**Caenorhabditis elegans goa-1, Guanine nucleotide-binding protein G(o) subunit alpha**

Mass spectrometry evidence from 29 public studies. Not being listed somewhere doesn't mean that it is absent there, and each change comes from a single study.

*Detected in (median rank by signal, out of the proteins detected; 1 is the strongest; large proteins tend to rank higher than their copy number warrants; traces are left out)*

whole body | #770 of 5100 (7 studies, 420 to 1500)
L4 larva | #680 of 3800 (2 studies, 630 to 730)
young adult | #800 of 4900 (3 studies, 720 to 1400)
whole animal | #850 of 4700 (4 studies, 220 to 1300)
dauer larva | #790 of 3100 (1 study)
whole organism | #950 of 4100 (6 studies, 700 to 1700)
embryo | #700 of 1900 (1 study)
larva | #1000 of 3300 (1 study)
whole worm | #770 of 1400 (1 study)
adult worm | #1100 of 2100 (1 study)
intestine | #1300 of 2100 (1 study)
gravid adult | #1700 of 3400 (1 study)
gonad | #1800 of 2700 (1 study)

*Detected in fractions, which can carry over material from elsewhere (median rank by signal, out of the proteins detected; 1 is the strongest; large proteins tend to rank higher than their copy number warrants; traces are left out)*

L4 larva, mitochondria | #440 of 5900 (1 study)
whole-animal lysate, insoluble fraction | #430 of 2700 (1 study)
whole-animal lysate, soluble fraction | #700 of 4000 (1 study)
whole animal, insoluble fraction | #930 of 3900 (1 study)

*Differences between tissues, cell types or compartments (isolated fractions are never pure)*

gonad vs intestine, tissue pooled from five worms, in Caenorhabditis elegans: 2.4-fold lower (n=4)
gonad vs intestine, in Caenorhabditis elegans: 3.4-fold lower (n=3)